Title: Phosphate carrier protein, mitochondrial (C33F10.12) in Caenorhabditis elegans [Q18390]

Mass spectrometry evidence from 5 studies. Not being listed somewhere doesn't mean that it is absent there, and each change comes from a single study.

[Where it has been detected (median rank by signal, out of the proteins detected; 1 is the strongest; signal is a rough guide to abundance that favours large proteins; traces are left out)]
- whole organism; no. 2700 of 5300 (1 study)
- whole body; no. 3300 of 4900 (2 studies, 3300 to 3400)

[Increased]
- 200 µg/mL silica nanoparticles vs water mock control [whole 4-day-old adult Caenorhabditis elegans EG1285 unc-47p::GFP GABAergic reporter worms]: 1.8-fold (n=6)

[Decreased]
- ufd-3 mutant vs wild type [whole Caenorhabditis elegans worms]: 1.9-fold (n=3)
- day 5 vs day 1 of adulthood, wild type [whole adult C. elegans worms]: 1.8-fold (n=4)